## Proteins co-purifying with GFP-tagged hangover from Drosophila S2 cell nuclear extracts

The Drosophila zinc finger protein hangover carries 18 C2H2 zinc fingers and regulates transcript levels in fly heads during stress and ethanol exposure. A GFP tag was fused to the endogenous hangover gene by CRISPR/Cas9 in S2 cells. Nuclear extracts were immunoprecipitated with GFP-binding beads and compared with the same pull-down from untagged S2 Cas9 cells. Benzonase was added before the pull-down to remove nucleic acids.

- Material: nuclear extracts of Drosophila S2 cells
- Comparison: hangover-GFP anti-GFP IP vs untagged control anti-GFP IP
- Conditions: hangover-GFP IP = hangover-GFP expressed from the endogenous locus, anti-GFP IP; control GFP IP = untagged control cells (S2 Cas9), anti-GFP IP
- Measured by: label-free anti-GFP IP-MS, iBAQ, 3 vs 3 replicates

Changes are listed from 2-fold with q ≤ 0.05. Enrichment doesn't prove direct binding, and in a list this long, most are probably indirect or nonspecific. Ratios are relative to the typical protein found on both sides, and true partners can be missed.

Of 1025 proteins tested, 255 were enriched.

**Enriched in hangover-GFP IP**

| gene | name | fold | replicates agreeing |
| --- | --- | --- | --- |
| Dmel\CG2247 | LD23158p | 520-fold | 3/3 |
| hang | Zinc finger protein hangover | 490-fold | 3/3 |
| dgt1 | KAT8 regulatory NSL complex subunit 2 | 480-fold | 3/3 |
| nsl1 | Non-specific lethal 1, isoform F | 280-fold | 3/3 |
| Mi-2 | Chromodomain-helicase-DNA-binding protein Mi-2 homolog | 270-fold | 3/3 |
| Rcd5 | GH01794p | 250-fold | 3/3 |
| Rcd1 | Reduction in Cnn dots 1, isoform G | 230-fold | 3/3 |
| MBD-R2 | Protein MBD-R2 | 220-fold | 3/3 |
| PF1 | PHD finger protein 12 | 120-fold | 3/3 |
| Cdc27 | Cell division cycle protein 27 homolog | 110-fold | 3/3 |
| woc | Without children, isoform D | 100-fold | 3/3 |
| ttk | Protein tramtrack, beta isoform | 75-fold | 3/3 |
| MEP-1 | MOG interacting and ectopic P-granules protein 1 | 74-fold | 3/3 |
| Ino80 | Chromatin-remodeling ATPase INO80 | 52-fold | 3/3 |
| Pen | Importin subunit alpha | 45-fold | 3/3 |
| mip130 | LD07342p | 44-fold | 3/3 |
| FoxK | Forkhead box K, isoform O | 41-fold | 3/3 |
| Sin3A | Paired amphipathic helix protein Sin3a | 40-fold | 3/3 |
| E(bx) | Nucleosome-remodeling factor subunit NURF301 | 33-fold | 3/3 |
| tum | Rac GTPase-activating protein 1 | 32-fold | 3/3 |
| lolal | Longitudinals lacking protein-like | 31-fold | 3/3 |
| mof | Histone acetyltransferase MOF | 30-fold | 3/3 |
| M1BP | LD30467p | 29-fold | 3/3 |
| Dmel\CG11970 | BcDNA.LD23876 | 26-fold | 3/3 |
| row | Relative of woc, isoform C | 25-fold | 3/3 |
| PNUTS | Phosphatase 1 nuclear targeting subunit, isoform D | 25-fold | 3/3 |
| Iswi | Chromatin-remodeling complex ATPase chain Iswi | 24-fold | 3/3 |
| stwl | LD17962p | 21-fold | 3/3 |
| Su(var)2-HP2 | Su(Var)2-HP2, isoform A | 20-fold | 3/3 |
| Orc1 | Origin recognition complex subunit 1 | 20-fold | 3/3 |
| Chro | Chromator, isoform A | 19-fold | 3/3 |
| pav | Kinesin-like protein | 18-fold | 3/3 |
| Caf1-55 | Chromatin assembly factor 1 p55 subunit | 17-fold | 3/3 |
| fs(1)h | Homeotic protein female sterile | 17-fold | 3/3 |
| l(3)mbt | LD05287p | 17-fold | 3/3 |
| Bub1 | Bub1 kinase, isoform A | 16-fold | 3/3 |
| Hcf | Host cell factor | 16-fold | 3/3 |
| pont | RuvB-like helicase 1 | 16-fold | 3/3 |
| rept | RuvB-like helicase 2 | 15-fold | 3/3 |
| BEAF-32 | Boundary element associated factor | 15-fold | 3/3 |
| Dmel\CG1737 | FI19420p1 | 15-fold | 3/3 |
| Taf1 | Transcription initiation factor TFIID subunit 1 | 15-fold | 3/3 |
| nesd | Protein nessun dorma | 14-fold | 3/3 |
| pzg | LD15904p | 14-fold | 3/3 |
| Dpy-30L1 | Protein dpy-30 homolog | 14-fold | 3/3 |
| gfzf | GST-containing FLYWCH zinc-finger protein | 14-fold | 3/3 |
| pita | Zinc finger protein pita | 14-fold | 3/3 |
| HP1b | FI06908p | 14-fold | 3/3 |
| prod | Regulatory protein zeste | 13-fold | 3/3 |
| mip40 | LD06557p | 12-fold | 3/3 |
| anon-WO0172774.118 | LD21662p | 12-fold | 3/3 |
| mrt | Martik, isoform A | 12-fold | 3/3 |
| Wdr82 | WD repeat-containing protein 82 | 12-fold | 3/3 |
| Taf5 | Transcription initiation factor TFIID subunit 5 | 11-fold | 3/3 |
| Gnf1 | Replication factor C subunit 1 | 11-fold | 3/3 |
| CenG1A | Centaurin-gamma-1A | 10-fold | 3/3 |
| Dmel\CG15439 | LD43150p | 9.9-fold | 3/3 |
| Lint-O | L(3)mbt interactor in ovarian somatic cells, isoform A | 9.9-fold | 3/3 |
| HDAC1 | Histone deacetylase HDAC1 | 9.8-fold | 3/3 |
| Atac3 | Ada2a-containing complex component 3, isoform B | 9.8-fold | 3/3 |
| Sry-delta | Serendipity locus protein delta | 9.8-fold | 3/3 |
| mip120 | Protein lin-54 homolog | 9.7-fold | 3/3 |
| htk | Hat-trick, isoform D | 9.4-fold | 3/3 |
| Kdm2 | JmjC domain-containing histone demethylation protein 1 | 9.2-fold | 3/3 |
| RfC3 | Activator 1 subunit 5 | 9.1-fold | 3/3 |
| crp | Activator protein 4 | 9-fold | 3/3 |
| SMC1 | Structural maintenance of chromosomes protein | 9-fold | 3/3 |
| spg | Sponge, isoform D | 9-fold | 3/3 |
| Taf6 | Transcription initiation factor TFIID subunit 6 | 9-fold | 3/3 |
| Myb | Myb protein | 8.9-fold | 3/3 |
| E2f2 | Transcription factor E2F2 | 8.9-fold | 3/3 |
| HIPP1 | HP1 and insulator partner protein 1, isoform D | 8.7-fold | 3/3 |
| Tox4 | LP01188p | 8.6-fold | 3/3 |
| Mink | LD43724p | 8.1-fold | 3/3 |
| sno | Protein strawberry notch | 8-fold | 3/3 |
| CTCF | CTCF | 7.8-fold | 3/3 |
| vers | LD20590p | 7.8-fold | 3/3 |
| Pp1-87B/Pp1-13C | Serine/threonine-protein phosphatase alpha-2 isoform | 7.7-fold | 3/3 |
| anon-WO0140519.52 | LD28380p | 7.7-fold | 3/3 |
| SkpA | GEO01111p1 | 7.6-fold | 3/3 |
| Dmel\CG15107 | Regulatory protein zeste | 7.5-fold | 3/3 |
| Nelf-A | Negative elongation factor A | 7.3-fold | 3/3 |
| lola | Longitudinals lacking protein, isoforms F/I/K/T | 7-fold | 3/3 |
| ball | Nucleosomal histone kinase 1 | 6.9-fold | 3/3 |
| eco | N-acetyltransferase eco | 6.8-fold | 3/3 |
| Taf4 | Transcription initiation factor TFIID subunit 4 | 6.6-fold | 3/3 |
| upSET | UpSET, isoform A | 6.5-fold | 3/3 |
| Btk | Tyrosine-protein kinase Btk | 6.5-fold | 3/3 |
| Cp190 | Centrosome-associated zinc finger protein Cp190 | 6.3-fold | 3/3 |
| Pc | Polycomb group protein Pc | 6.2-fold | 3/3 |
| Dmel\CG7379 | Inhibitor of growth protein | 6.1-fold | 3/3 |
| Map60 | LD02709p | 6-fold | 3/3 |
| CG13811 | Uncharacterized protein, isoform E | 6-fold | 3/3 |
| Taf8 | Transcription initiation factor TFIID subunit 8 | 5.9-fold | 3/3 |
| RfC4 | Replication factor C subunit 2 | 5.8-fold | 3/3 |
| shv | DnaJ homolog shv | 5.8-fold | 3/3 |
| BEST:LD29996 | GH21273p | 5.7-fold | 3/3 |
| idc | Identity crisis | 5.5-fold | 3/3 |
| brm | ATP-dependent helicase brm | 5.5-fold | 3/3 |
| pps | Protein partner of snf, isoform A | 5.4-fold | 3/3 |
| indra | Zinc finger protein indra | 5.3-fold | 3/3 |
| Dmel\CG10139 | GH05836p | 5.3-fold | 3/3 |
| Dp | Transcription factor Dp | 5.1-fold | 3/3 |
| Ibf1 | Insulator binding factor 1, isoform B | 5-fold | 3/3 |
| Cdep | FERM, ARHGEF and pleckstrin domain-containing protein 1 | 4.8-fold | 3/3 |
| anon-WO0118547.245 | LD24322p | 4.8-fold | 3/3 |
| pho | Polycomb protein PHO | 4.8-fold | 3/3 |
| velo | LD13895p | 4.8-fold | 3/3 |
| Bap55 | Brahma associated protein 55kD | 4.7-fold | 3/3 |
| polo | Serine/threonine-protein kinase polo | 4.7-fold | 3/3 |
| bin3 | 7SK snRNA methylphosphate capping enzyme bin3 | 4.6-fold | 3/3 |
| Taf12 | Transcription initiation factor TFIID subunit 12 | 4.6-fold | 3/3 |
| Sfmbt | Polycomb protein Sfmbt | 4.5-fold | 3/3 |
| Orc4 | Origin recognition complex subunit 4 | 4.5-fold | 3/3 |
| Pvf2 | PDGF- and VEGF-related factor 2 | 4.5-fold | 3/3 |
| Orc2 | Origin recognition complex subunit 2 | 4.3-fold | 3/3 |
| Dmel\CG30015 | FI05595p | 4.3-fold | 3/3 |
| SDS3 | FI07430p | 4.2-fold | 3/3 |
| Ada3 | Diskette | 4.2-fold | 3/3 |
| par-1 | MAP/microtubule affinity-regulating kinase 3 | 4.1-fold | 3/3 |
| msn | non-specific serine/threonine protein kinase | 4-fold | 3/3 |
| Nipped-A | Transcription-associated protein 1 | 4-fold | 3/3 |
| Dmel\CG10274 | Uncharacterized protein | 4-fold | 3/3 |
| su(Hw) | Zinc finger protein su(Hw) | 4-fold | 3/3 |
| lds | Transcription termination factor 2 | 4-fold | 3/3 |
| vnc | N-terminal amino-acid N(alpha)-acetyltransferase NatA | 4-fold | 3/3 |
| CCT7 | T-complex protein 1 subunit eta | 4-fold | 3/3 |
| Rpn6 | 26S proteasome non-ATPase regulatory subunit 11 | 4-fold | 3/3 |
| mask | Ankyrin repeat and KH domain-containing protein mask | 3.9-fold | 3/3 |
| Taf13 | Transcription initiation factor TFIID subunit 13 | 3.9-fold | 3/3 |
| Ibf2 | Insulator binding factor 2 | 3.8-fold | 3/3 |
| kis | Kismet, isoform F | 3.8-fold | 3/3 |
| Clamp | Transcription factor Clamp | 3.8-fold | 3/3 |
| Taf9 | Transcription initiation factor TFIID subunit 9 | 3.8-fold | 3/3 |
| 11723 | LD29420p | 3.7-fold | 3/3 |
| lva | Protein lava lamp | 3.6-fold | 3/3 |
| bip2 |  | 3.6-fold | 3/3 |
| Dmel\CG10600 | Uncharacterized protein, isoform C | 3.6-fold | 3/3 |
| MED23 | Mediator of RNA polymerase II transcription subunit 23 | 3.6-fold | 3/3 |
| ens | Ensconsin, isoform E | 3.5-fold | 3/3 |
| Top2 | DNA topoisomerase 2 | 3.5-fold | 3/3 |
| Nap1 | LD21576p | 3.5-fold | 3/3 |
| kst | Karst, isoform E | 3.5-fold | 3/3 |
| SMC3 | Structural maintenance of chromosomes protein | 3.4-fold | 3/3 |
| Pez | Protein-tyrosine-phosphatase | 3.4-fold | 3/3 |
| Kat60 | Katanin p60 ATPase-containing subunit A1 | 3.3-fold | 3/3 |
| mor | Moira, isoform B | 3.3-fold | 3/3 |
| CG7472 | Uncharacterized protein, isoform C | 3.2-fold | 3/3 |
| RhoGEF2 | Rho guanine nucleotide exchange factor 2, isoform G | 3.2-fold | 3/3 |
| Efa6 | PH and SEC7 domain-containing protein | 3.1-fold | 3/3 |
| Q7KTK9 | Acetyltransferase component of pyruvate dehydrogenase complex | 3.1-fold | 3/3 |
| Zif | LD25151p | 3.1-fold | 3/3 |
| Phf7 | LD43541p | 3-fold | 3/3 |
| Ndf | Cytokine-like nuclear factor N-PAC | 3-fold | 3/3 |
| Msp300 | Muscle-specific protein 300 kDa, isoform E | 3-fold | 3/3 |
| CG8611 | Probable ATP-dependent RNA helicase CG8611 | 3-fold | 3/3 |
| Dmel\CG16812 | LD36945p | 3-fold | 3/3 |
| Sap130 | Sin3A-associated protein 130, isoform F | 3-fold | 3/3 |
| Tlk | non-specific serine/threonine protein kinase | 2.9-fold | 3/3 |
| Dmel\CG8478 | LD23630p | 2.9-fold | 3/3 |
| Dmel\CG14352 | Regulatory protein zeste | 2.8-fold | 3/3 |
| Prp31 | U4/U6 small nuclear ribonucleoprotein Prp31 | 2.8-fold | 3/3 |
| CkIalpha | Casein kinase I isoform alpha | 2.7-fold | 3/3 |
| Rpt6 | 26S proteasome regulatory subunit 8 | 2.7-fold | 3/3 |
| Ge-1 | Enhancer of mRNA-decapping protein 4 homolog | 2.7-fold | 3/3 |
| Fmr1 | Fragile X messenger ribonucleoprotein 1 homolog | 2.7-fold | 3/3 |
| cpa | F-actin-capping protein subunit alpha | 2.6-fold | 3/3 |
| kay | Transcription factor kayak, isoforms D/sro | 2.6-fold | 3/3 |
| rhea | Rhea, isoform G | 2.6-fold | 3/3 |
| Hsc70-3 | Endoplasmic reticulum chaperone BiP | 2.6-fold | 3/3 |
| pigs | GAS2-like protein pickled eggs | 2.6-fold | 3/3 |
| srp | Box A-binding factor | 2.5-fold | 3/3 |
| Rfc37 | Replication factor C subunit 2 | 2.5-fold | 3/3 |
| anon-15Db | FI18040p1 | 2.4-fold | 3/3 |
| Upf3 | FI21285p1 | 2.4-fold | 3/3 |
| RhoGAP71E | Rho GTPase activating protein at 71E, isoform E | 2.3-fold | 3/3 |
| Jra | Transcription factor Jra | 2.2-fold | 3/3 |
| D19A | D19A | 2.2-fold | 3/3 |

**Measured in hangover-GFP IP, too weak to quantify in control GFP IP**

| symbol | protein name | replicates detected |
| --- | --- | --- |
| wds | Protein will die slowly | 3/3 |
| Dmel\CG13367 | EG:115C2.8 protein | 3/3 |
| CycK | Cyclin-K | 3/3 |
| Dmel\CG4617 | LD46272p | 3/3 |
| Dmel\CG15514 | Uncharacterized protein, isoform B | 3/3 |
| BcDNA:LD02427 | Myb/SANT-like DNA-binding domain-containing protein | 3/3 |
| Dmel\CG34179 | Uncharacterized protein, isoform A | 3/3 |
| Hou | Houki | 3/3 |
| Kaz | E3 ubiquitin-protein transferase MAEA | 3/3 |
| Trl | Transcription activator GAGA | 3/3 |
| Tbp | TATA-box-binding protein | 3/3 |
| RanBPM | Ran-binding proteins 9/10 homolog | 3/3 |
| Ype | Protein yippee | 3/3 |
| Brms1 | BRMS1 transcriptional repressor | 3/3 |
| mdcds_12730 | Uncharacterized protein, isoform D | 3/3 |
| CG7611 | WD repeat-containing protein 26 homolog | 3/3 |
| hng1 | CG9437 protein | 3/3 |
| Dmel\CG12659 | LD10749p | 3/3 |
| Pgam5 | Serine/threonine-protein phosphatase Pgam5, mitochondrial | 3/3 |
| Arp5 | Actin-related protein 5 | 3/3 |
| grau | Transcription factor grauzone | 3/3 |
| Dmel\CG14695 | IP09589p | 3/3 |
| MRG15 | NuA4 complex subunit EAF3 homolog | 3/3 |
| Pkn | Serine/threonine-protein kinase N | 3/3 |
| Dmel\CG18004 | FI20187p1 | 3/3 |
| Polr2L | DNA-directed RNA polymerases I, II, and III subunit RPABC5 | 3/3 |
| Sou | GH10162p | 3/3 |
| Dmel\CG1024 | Uncharacterized protein, isoform B | 3/3 |
| pre-mod(mdg4)-V | Pre-mod(Mdg4)-V, isoform A | 3/3 |
| Arp8 | Actin-related protein 8 | 3/3 |
| Taf11 | Transcription initiation factor TFIID subunit 11 | 3/3 |
| lin-52 | Lin-52, isoform A | 3/3 |
| ssp | LD31163p | 3/3 |
| CG13381 | GEO10739p1 | 3/3 |
| Mocs2B | Molybdopterin synthase catalytic subunit | 3/3 |
| jub | LIM domain-containing protein jub | 3/3 |
| Coop | Corepressor of pangolin, isoform A | 3/3 |
| Trf2 | TATA box-binding protein-like 1 | 3/3 |
| Rbbp5 | Retinoblastoma-binding protein 5 homolog | 3/3 |
| Dmel\CG8366 | RE54151p | 3/3 |
| Ote | Otefin | 3/3 |
| Orc5 | Origin recognition complex subunit 5 | 3/3 |
| Dmel\CG2116 | LP13385p | 3/3 |
| crm | Protein cramped | 3/3 |
| sub | Kinesin-like protein subito | 3/3 |
| Nirvana | Uncharacterized protein, isoform B | 3/3 |
| Dmel\CG6654 | GH09339p | 3/3 |
| Rbf2 | RE32990p | 3/3 |
| Rrp47 | Nuclear nucleic acid-binding protein C1D | 3/3 |
| yem | yemanuclein | 3/3 |
| Deaf1 | Deformed epidermal autoregulatory factor 1 | 3/3 |
| eIF2Bbeta | Translation initiation factor eIF2B subunit beta | 3/3 |
| hay | General transcription and DNA repair factor IIH helicase/translocase subunit XPB | 3/3 |
| cliff | Madf and zinc finger protein 1 | 3/3 |
| dom | Helicase domino | 3/3 |
| sktl | Phosphatidylinositol 4-phosphate 5-kinase type-1 sktl | 3/3 |
| Utx | Utx histone demethylase, isoform E | 3/3 |
| jumu | DOMINA protein | 3/3 |
| Dmel\CG3548 | Regulatory protein zeste | 3/3 |
| Skp2 | S-phase kinase-associated protein 2 | 3/3 |
| Dmel\CG12155 | SD08447p | 3/3 |
| CG13825 | Uncharacterized protein, isoform A | 3/3 |
| GckIII | non-specific serine/threonine protein kinase | 3/3 |
| chn | Protein charlatan | 3/3 |
| mu2 | PAX-interacting protein 1 | 3/3 |
| Dmel\CG17385 | IP01247p | 3/3 |
| CG5098 | Uncharacterized protein CG5098 | 3/3 |
| E(Pc) | Enhancer of polycomb-like protein | 3/3 |
| eIF2Bepsilon | Translation initiation factor eIF2B subunit epsilon | 3/3 |
| DCP2 | m7GpppN-mRNA hydrolase | 3/3 |
| D12 | D12 | 3/3 |
| Dmel\CG4282 | LD21421p | 3/3 |
| asp | Protein abnormal spindle | 3/3 |
| Nnp-1 | Ribosomal RNA processing protein 1 homolog | 3/3 |
| Brd8 |  | 3/3 |
| 11906 | RE39769p | 3/3 |
| Atac2 | Ada2a-containing complex component 2 | 3/3 |

Strongly enriched proteins include the NSL complex, here with the acetyltransferase MOF alongside nsl1, dgt1, Rcd1, Rcd5, MBD-R2 and wds. Mi-2 and MEP-1, Sin3A, and the zinc finger proteins woc and row point to several repressive and remodelling chromatin complexes. Enrichment is relative to the control pull-down and does not reflect how abundant each protein is in the nucleus.